**Probable binding protein component of ABC sugar transporter (PA3190) in Pseudomonas aeruginosa [Q9HZ48]**

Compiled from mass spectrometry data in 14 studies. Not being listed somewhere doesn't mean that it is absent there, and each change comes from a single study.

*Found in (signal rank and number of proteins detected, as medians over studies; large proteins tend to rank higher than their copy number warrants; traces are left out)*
* intracellular in epithelial cells (Pseudomonas aeruginosa with Homo sapiens): rank 300 of 4200 (1 study)
* cultured cells: rank 280 of 2800 (10 studies, middle half 160 to 410)
* cultured cells (Pseudomonas aeruginosa with Pseudomonas phage phiKZ): rank 470 of 3300 (1 study)

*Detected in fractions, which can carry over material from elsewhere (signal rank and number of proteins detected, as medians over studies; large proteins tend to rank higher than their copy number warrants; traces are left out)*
* cultured cells, culture medium: rank 58 of 520 (2 studies, 16 to 99)
* cultured cells, cell surface: rank 210 of 930 (1 study)

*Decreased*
* aztreonam (4 h) vs untreated 4 h control, in Pseudomonas aeruginosa clinical isolate LESB58 grown in cation-adjusted Mueller-Hinton broth: 5.8-fold (n=4)
* carbenicillin (4 h) vs untreated 4 h control, in Pseudomonas aeruginosa clinical isolate LESB58 grown in cation-adjusted Mueller-Hinton broth: 4.8-fold (n=4)
* piperacillin (4 h) vs untreated 4 h control, in Pseudomonas aeruginosa clinical isolate LESB58 grown in cation-adjusted Mueller-Hinton broth: 5.6-fold (n=4)
* tobramycin (2 h) vs untreated 2 h control, in Pseudomonas aeruginosa clinical isolate LESlike1 grown in cation-adjusted Mueller-Hinton broth: 1.8-fold (n=4); this study has 2 more such comparisons
* oxaborole-resistant mutant 7 vs wild type, in Pseudomonas aeruginosa cultured in LB medium to early stationary phase: 1.6-fold (n=4)
* oxaborole-resistant mutant 10 vs wild type, in Pseudomonas aeruginosa cultured in LB medium to early stationary phase: 1.7-fold (n=4)
* oxaborole-resistant mutant 11 vs wild type, in Pseudomonas aeruginosa cultured in LB medium to early stationary phase: 1.7-fold (n=4)

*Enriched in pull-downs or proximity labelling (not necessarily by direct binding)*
* heme probe IW02 vs DMSO, in probe-labelled, biotin-enriched proteins from Pseudomonas aeruginosa PAO1 cells: 2.1-fold (n=4)